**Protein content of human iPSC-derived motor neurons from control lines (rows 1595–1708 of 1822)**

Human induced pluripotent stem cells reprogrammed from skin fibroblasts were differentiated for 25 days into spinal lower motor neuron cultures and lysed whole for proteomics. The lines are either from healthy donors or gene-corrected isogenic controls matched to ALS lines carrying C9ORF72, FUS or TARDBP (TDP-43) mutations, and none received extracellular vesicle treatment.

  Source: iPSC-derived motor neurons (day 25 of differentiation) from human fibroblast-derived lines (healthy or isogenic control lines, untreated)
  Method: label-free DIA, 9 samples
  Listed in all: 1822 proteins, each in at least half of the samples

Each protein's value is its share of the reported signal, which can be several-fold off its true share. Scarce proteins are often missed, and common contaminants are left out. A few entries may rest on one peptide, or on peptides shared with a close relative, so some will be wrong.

{"gene": "GORASP2", "accession": "Q9H8Y8", "protein name": "Golgi reassembly-stacking protein 2", "abundance (ppm)": 13, "seen in": "5/9"}
{"gene": "CTNNBL1", "accession": "Q8WYA6", "protein name": "Beta-catenin-like protein 1", "abundance (ppm)": 13, "seen in": "6/9"}
{"gene": "IGBP1", "accession": "P78318", "protein name": "Immunoglobulin-binding protein 1", "abundance (ppm)": 13, "seen in": "7/9"}
{"gene": "FN3K", "accession": "Q9H479", "protein name": "Fructosamine-3-kinase", "abundance (ppm)": 13, "seen in": "5/9"}
{"gene": "CLASP2", "accession": "E7EW49", "protein name": "CLIP-associating protein 2", "abundance (ppm)": 13, "seen in": "5/9"}
{"gene": "MANBAL", "accession": "Q9NQG1", "protein name": "Protein MANBAL", "abundance (ppm)": 13, "seen in": "5/9"}
{"gene": "ATXN7L3B", "accession": "Q96GX2", "protein name": "Ataxin-7-like protein 3B", "abundance (ppm)": 12, "seen in": "5/9"}
{"gene": "PIP4K2B", "accession": "P78356", "protein name": "Phosphatidylinositol 5-phosphate 4-kinase type-2 beta", "abundance (ppm)": 12, "seen in": "5/9"}
{"gene": "GSK3B", "accession": "A0A3B3ITW1", "protein name": "Glycogen synthase kinase-3 beta", "abundance (ppm)": 12, "seen in": "6/9"}
{"gene": "ACTR1B", "accession": "P42025", "protein name": "Beta-centractin", "abundance (ppm)": 12, "seen in": "6/9"}
{"gene": "NDUFS4", "accession": "O43181", "protein name": "NADH dehydrogenase [ubiquinone] iron-sulfur protein 4, mitochondrial", "abundance (ppm)": 12, "seen in": "5/9"}
{"gene": "BAG6", "accession": "A0A024RCR6", "protein name": "", "abundance (ppm)": 12, "seen in": "5/9"}
{"gene": "RBFOX3", "accession": "A6NFN3", "protein name": "RNA binding protein fox-1 homolog 3", "abundance (ppm)": 12, "seen in": "6/9"}
{"gene": "HOXB6", "accession": "P17509", "protein name": "Homeobox protein Hox-B6", "abundance (ppm)": 12, "seen in": "5/9"}
{"gene": "NXF1", "accession": "Q9UBU9", "protein name": "Nuclear RNA export factor 1", "abundance (ppm)": 12, "seen in": "6/9"}
{"gene": "CDK5", "accession": "Q00535", "protein name": "Cyclin-dependent kinase 5", "abundance (ppm)": 12, "seen in": "6/9"}
{"gene": "UBR4", "accession": "Q5T4S7", "protein name": "E3 ubiquitin-protein ligase UBR4", "abundance (ppm)": 12, "seen in": "5/9"}
{"gene": "LPCAT1", "accession": "Q8NF37", "protein name": "Lysophosphatidylcholine acyltransferase 1", "abundance (ppm)": 12, "seen in": "7/9"}
{"gene": "RPRD1A", "accession": "Q96P16", "protein name": "Regulation of nuclear pre-mRNA domain-containing protein 1A", "abundance (ppm)": 12, "seen in": "5/9"}
{"gene": "PPP1R11", "accession": "O60927", "protein name": "E3 ubiquitin-protein ligase PPP1R11", "abundance (ppm)": 12, "seen in": "5/9"}
{"gene": "RER1", "accession": "Q5T091", "protein name": "Protein RER1", "abundance (ppm)": 12, "seen in": "5/9"}
{"gene": "GSKIP", "accession": "Q9P0R6", "protein name": "GSK3B-interacting protein", "abundance (ppm)": 12, "seen in": "5/9"}
{"gene": "RHOB", "accession": "P62745", "protein name": "Rho-related GTP-binding protein RhoB", "abundance (ppm)": 12, "seen in": "6/9"}
{"gene": "NPM3", "accession": "O75607", "protein name": "Nucleoplasmin-3", "abundance (ppm)": 12, "seen in": "5/9"}
{"gene": "TKFC", "accession": "Q3LXA3", "protein name": "Triokinase/FMN cyclase", "abundance (ppm)": 12, "seen in": "6/9"}
{"gene": "PRPF31", "accession": "Q8WWY3", "protein name": "U4/U6 small nuclear ribonucleoprotein Prp31", "abundance (ppm)": 12, "seen in": "5/9"}
{"gene": "UQCR10", "accession": "Q9UDW1", "protein name": "Cytochrome b-c1 complex subunit 9", "abundance (ppm)": 12, "seen in": "6/9"}
{"gene": "FAM136A", "accession": "Q96C01", "protein name": "Protein FAM136A", "abundance (ppm)": 12, "seen in": "5/9"}
{"gene": "STK24", "accession": "Q9Y6E0", "protein name": "Serine/threonine-protein kinase 24", "abundance (ppm)": 12, "seen in": "5/9"}
{"gene": "POGZ", "accession": "Q7Z3K3", "protein name": "Pogo transposable element with ZNF domain", "abundance (ppm)": 12, "seen in": "6/9"}
{"gene": "MTX2", "accession": "C9JAZ1", "protein name": "Metaxin-2", "abundance (ppm)": 12, "seen in": "5/9"}
{"gene": "SCAMP1", "accession": "A0A087WXB0", "protein name": "Secretory carrier-associated membrane protein", "abundance (ppm)": 11, "seen in": "6/9"}
{"gene": "MAP2K6", "accession": "P52564", "protein name": "Dual specificity mitogen-activated protein kinase kinase 6", "abundance (ppm)": 11, "seen in": "5/9"}
{"gene": "ADSS2", "accession": "P30520", "protein name": "Adenylosuccinate synthetase isozyme 2", "abundance (ppm)": 11, "seen in": "5/9"}
{"gene": "CYFIP2", "accession": "Q96F07", "protein name": "Cytoplasmic FMR1-interacting protein 2", "abundance (ppm)": 11, "seen in": "5/9"}
{"gene": "MRPS23", "accession": "J3QLR8", "protein name": "28S ribosomal protein S23, mitochondrial", "abundance (ppm)": 11, "seen in": "6/9"}
{"gene": "COX7A2", "accession": "P14406", "protein name": "Cytochrome c oxidase subunit 7A2, mitochondrial", "abundance (ppm)": 11, "seen in": "5/9"}
{"gene": "LCMT1", "accession": "Q9UIC8", "protein name": "Leucine carboxyl methyltransferase 1", "abundance (ppm)": 11, "seen in": "6/9"}
{"gene": "ERGIC1", "accession": "Q969X5", "protein name": "Endoplasmic reticulum-Golgi intermediate compartment protein 1", "abundance (ppm)": 11, "seen in": "5/9"}
{"gene": "EXOSC7", "accession": "Q15024", "protein name": "Exosome complex component RRP42", "abundance (ppm)": 11, "seen in": "6/9"}
{"gene": "SARM1", "accession": "Q6SZW1", "protein name": "NAD(+) hydrolase SARM1", "abundance (ppm)": 11, "seen in": "5/9"}
{"gene": "WTAP", "accession": "Q15007", "protein name": "Pre-mRNA-splicing regulator WTAP", "abundance (ppm)": 11, "seen in": "6/9"}
{"gene": "AKAP8L", "accession": "Q9ULX6", "protein name": "A-kinase anchor protein 8-like", "abundance (ppm)": 11, "seen in": "5/9"}
{"gene": "PRPS2", "accession": "P11908", "protein name": "Ribose-phosphate pyrophosphokinase 2", "abundance (ppm)": 11, "seen in": "6/9"}
{"gene": "MOV10", "accession": "Q5JR04", "protein name": "Helicase MOV-10", "abundance (ppm)": 11, "seen in": "5/9"}
{"gene": "PMPCA", "accession": "Q10713", "protein name": "Mitochondrial-processing peptidase subunit alpha", "abundance (ppm)": 11, "seen in": "5/9"}
{"gene": "DDX23", "accession": "Q9BUQ8", "protein name": "Probable ATP-dependent RNA helicase DDX23", "abundance (ppm)": 11, "seen in": "5/9"}
{"gene": "NDUFA6", "accession": "A0A2Y9D025", "protein name": "NADH dehydrogenase [ubiquinone] 1 alpha subcomplex subunit 6", "abundance (ppm)": 11, "seen in": "6/9"}
{"gene": "SAFB2", "accession": "Q14151", "protein name": "Scaffold attachment factor B2", "abundance (ppm)": 11, "seen in": "6/9"}
{"gene": "GRSF1", "accession": "F5H5I6", "protein name": "G-rich sequence factor 1", "abundance (ppm)": 11, "seen in": "5/9"}
{"gene": "QKI", "accession": "Q96PU8", "protein name": "KH domain-containing RNA-binding protein QKI", "abundance (ppm)": 11, "seen in": "5/9"}
{"gene": "CCDC6", "accession": "Q16204", "protein name": "Coiled-coil domain-containing protein 6", "abundance (ppm)": 11, "seen in": "5/9"}
{"gene": "DNAJC19", "accession": "Q96DA6", "protein name": "Mitochondrial import inner membrane translocase subunit TIM14", "abundance (ppm)": 10, "seen in": "7/9"}
{"gene": "UBQLN4", "accession": "Q9NRR5", "protein name": "Ubiquilin-4", "abundance (ppm)": 10, "seen in": "5/9"}
{"gene": "HYPK", "accession": "Q9NX55", "protein name": "Huntingtin-interacting protein K", "abundance (ppm)": 10, "seen in": "6/9"}
{"gene": "VPS25", "accession": "Q9BRG1", "protein name": "Vacuolar protein-sorting-associated protein 25", "abundance (ppm)": 10, "seen in": "5/9"}
{"gene": "CRACD", "accession": "F5H1N7", "protein name": "Capping protein-inhibiting regulator of actin dynamics", "abundance (ppm)": 10, "seen in": "6/9"}
{"gene": "POLR2C", "accession": "P19387", "protein name": "DNA-directed RNA polymerase II subunit RPB3", "abundance (ppm)": 10, "seen in": "5/9"}
{"gene": "RAB8A", "accession": "P61006", "protein name": "Ras-related protein Rab-8A", "abundance (ppm)": 10, "seen in": "5/9"}
{"gene": "MRE11", "accession": "P49959", "protein name": "Double-strand break repair protein MRE11", "abundance (ppm)": 10, "seen in": "5/9"}
{"gene": "STT3A", "accession": "P46977", "protein name": "Dolichyl-diphosphooligosaccharide--protein glycosyltransferase subunit STT3A", "abundance (ppm)": 10, "seen in": "5/9"}
{"gene": "RBM26", "accession": "Q5T8P6", "protein name": "RNA-binding protein 26", "abundance (ppm)": 10, "seen in": "6/9"}
{"gene": "PCK2", "accession": "Q16822", "protein name": "Phosphoenolpyruvate carboxykinase [GTP], mitochondrial", "abundance (ppm)": 10, "seen in": "5/9"}
{"gene": "GAR1", "accession": "Q9NY12", "protein name": "H/ACA ribonucleoprotein complex subunit 1", "abundance (ppm)": 10, "seen in": "5/9"}
{"gene": "RAD50", "accession": "Q92878", "protein name": "DNA repair protein RAD50", "abundance (ppm)": 9.9, "seen in": "5/9"}
{"gene": "KPNA4", "accession": "O00629", "protein name": "Importin subunit alpha-3", "abundance (ppm)": 9.9, "seen in": "5/9"}
{"gene": "MAP4K4", "accession": "C9J840", "protein name": "Mitogen-activated protein kinase kinase kinase kinase 4", "abundance (ppm)": 9.8, "seen in": "5/9"}
{"gene": "FIP1L1", "accession": "Q6UN15", "protein name": "Pre-mRNA 3'-end-processing factor FIP1", "abundance (ppm)": 9.8, "seen in": "5/9"}
{"gene": "CASP3", "accession": "P42574", "protein name": "Caspase-3", "abundance (ppm)": 9.8, "seen in": "6/9"}
{"gene": "CHCHD4", "accession": "Q8N4Q1", "protein name": "Mitochondrial intermembrane space import and assembly protein 40", "abundance (ppm)": 9.7, "seen in": "5/9"}
{"gene": "TMCO1", "accession": "Q9UM00", "protein name": "Calcium load-activated calcium channel", "abundance (ppm)": 9.7, "seen in": "6/9"}
{"gene": "PBX3", "accession": "Q5JS98", "protein name": "Pre-B-cell leukemia transcription factor 3", "abundance (ppm)": 9.7, "seen in": "5/9"}
{"gene": "PTCD3", "accession": "Q96EY7", "protein name": "Small ribosomal subunit protein mS39", "abundance (ppm)": 9.6, "seen in": "5/9"}
{"gene": "CSTF3", "accession": "Q12996", "protein name": "Cleavage stimulation factor subunit 3", "abundance (ppm)": 9.6, "seen in": "5/9"}
{"gene": "NRBP1", "accession": "Q9UHY1", "protein name": "Nuclear receptor-binding protein", "abundance (ppm)": 9.6, "seen in": "6/9"}
{"gene": "TSNAX", "accession": "Q99598", "protein name": "Translin-associated protein X", "abundance (ppm)": 9.6, "seen in": "5/9"}
{"gene": "KHDRBS3", "accession": "O75525", "protein name": "KH domain-containing, RNA-binding, signal transduction-associated protein 3", "abundance (ppm)": 9.6, "seen in": "6/9"}
{"gene": "NUP54", "accession": "Q7Z3B4", "protein name": "Nucleoporin p54", "abundance (ppm)": 9.6, "seen in": "5/9"}
{"gene": "BAG1", "accession": "Q99933", "protein name": "BAG family molecular chaperone regulator 1", "abundance (ppm)": 9.6, "seen in": "5/9"}
{"gene": "MTX1", "accession": "Q13505", "protein name": "Metaxin-1", "abundance (ppm)": 9.6, "seen in": "5/9"}
{"gene": "COA3", "accession": "Q9Y2R0", "protein name": "Cytochrome c oxidase assembly factor 3 homolog, mitochondrial", "abundance (ppm)": 9.5, "seen in": "5/9"}
{"gene": "PPP1R9B", "accession": "Q96SB3", "protein name": "Neurabin-2", "abundance (ppm)": 9.5, "seen in": "6/9"}
{"gene": "METAP1", "accession": "P53582", "protein name": "Methionine aminopeptidase 1", "abundance (ppm)": 9.4, "seen in": "7/9"}
{"gene": "CYB5A", "accession": "P00167", "protein name": "Cytochrome b5", "abundance (ppm)": 9.3, "seen in": "5/9"}
{"gene": "TSPAN13", "accession": "O95857", "protein name": "Tetraspanin-13", "abundance (ppm)": 9.2, "seen in": "5/9"}
{"gene": "POLR2J", "accession": "P52435", "protein name": "DNA-directed RNA polymerase II subunit RPB11-a", "abundance (ppm)": 9.2, "seen in": "5/9"}
{"gene": "CLPX", "accession": "O76031", "protein name": "ATP-dependent clpX-like chaperone, mitochondrial", "abundance (ppm)": 9.2, "seen in": "5/9"}
{"gene": "RNF2", "accession": "Q99496", "protein name": "E3 ubiquitin-protein ligase RING2", "abundance (ppm)": 9.2, "seen in": "5/9"}
{"gene": "PITHD1", "accession": "Q9GZP4", "protein name": "PITH domain-containing protein 1", "abundance (ppm)": 9.1, "seen in": "6/9"}
{"gene": "FAM50A", "accession": "B0S8I6", "protein name": "Family with sequence similarity 50 member A", "abundance (ppm)": 9.1, "seen in": "5/9"}
{"gene": "NUDCD2", "accession": "Q8WVJ2", "protein name": "NudC domain-containing protein 2", "abundance (ppm)": 9.1, "seen in": "5/9"}
{"gene": "TOM1", "accession": "O60784", "protein name": "Target of Myb1 membrane trafficking protein", "abundance (ppm)": 9.1, "seen in": "5/9"}
{"gene": "ANKFY1", "accession": "Q9P2R3", "protein name": "Rabankyrin-5", "abundance (ppm)": 9.1, "seen in": "5/9"}
{"gene": "SCAF4", "accession": "O95104", "protein name": "SR-related and CTD-associated factor 4", "abundance (ppm)": 9.1, "seen in": "5/9"}
{"gene": "NXN", "accession": "Q6DKJ4", "protein name": "Nucleoredoxin", "abundance (ppm)": 9.1, "seen in": "6/9"}
{"gene": "MCM2", "accession": "P49736", "protein name": "DNA replication licensing factor MCM2", "abundance (ppm)": 9, "seen in": "5/9"}
{"gene": "MRPS6", "accession": "P82932", "protein name": "Small ribosomal subunit protein bS6m", "abundance (ppm)": 9, "seen in": "6/9"}
{"gene": "MAP1S", "accession": "Q66K74", "protein name": "Microtubule-associated protein 1S", "abundance (ppm)": 9, "seen in": "6/9"}
{"gene": "ASPH", "accession": "Q12797", "protein name": "Aspartyl/asparaginyl beta-hydroxylase", "abundance (ppm)": 9, "seen in": "6/9"}
{"gene": "XRCC1", "accession": "P18887", "protein name": "DNA repair protein XRCC1", "abundance (ppm)": 9, "seen in": "5/9"}
{"gene": "COLGALT1", "accession": "Q8NBJ5", "protein name": "Procollagen galactosyltransferase 1", "abundance (ppm)": 8.9, "seen in": "5/9"}
{"gene": "NDUFA12", "accession": "Q9UI09", "protein name": "NADH dehydrogenase [ubiquinone] 1 alpha subcomplex subunit 12", "abundance (ppm)": 8.9, "seen in": "5/9"}
{"gene": "MRPL46", "accession": "Q9H2W6", "protein name": "Large ribosomal subunit protein mL46", "abundance (ppm)": 8.8, "seen in": "6/9"}
{"gene": "NUDT11", "accession": "Q96G61", "protein name": "Diphosphoinositol polyphosphate phosphohydrolase 3-beta", "abundance (ppm)": 8.8, "seen in": "5/9"}
{"gene": "TWF1", "accession": "Q12792", "protein name": "Twinfilin-1", "abundance (ppm)": 8.8, "seen in": "6/9"}
{"gene": "CERS6", "accession": "Q6ZMG9", "protein name": "Ceramide synthase 6", "abundance (ppm)": 8.7, "seen in": "5/9"}
{"gene": "RTCA", "accession": "O00442", "protein name": "RNA 3'-terminal phosphate cyclase", "abundance (ppm)": 8.7, "seen in": "6/9"}
{"gene": "POGLUT1", "accession": "Q8NBL1", "protein name": "Protein O-glucosyltransferase 1", "abundance (ppm)": 8.6, "seen in": "6/9"}
{"gene": "LIG3", "accession": "P49916", "protein name": "DNA ligase 3", "abundance (ppm)": 8.6, "seen in": "6/9"}
{"gene": "TMEM33", "accession": "D6RAA6", "protein name": "Transmembrane protein 33", "abundance (ppm)": 8.6, "seen in": "5/9"}
{"gene": "SEC23IP", "accession": "Q9Y6Y8", "protein name": "SEC23-interacting protein", "abundance (ppm)": 8.6, "seen in": "5/9"}
{"gene": "ADNP", "accession": "Q9H2P0", "protein name": "Activity-dependent neuroprotector homeobox protein", "abundance (ppm)": 8.5, "seen in": "5/9"}
{"gene": "LEMD2", "accession": "Q8NC56", "protein name": "LEM domain-containing protein 2", "abundance (ppm)": 8.5, "seen in": "5/9"}
{"gene": "KYAT3", "accession": "Q6YP21", "protein name": "Kynurenine--oxoglutarate transaminase 3", "abundance (ppm)": 8.4, "seen in": "6/9"}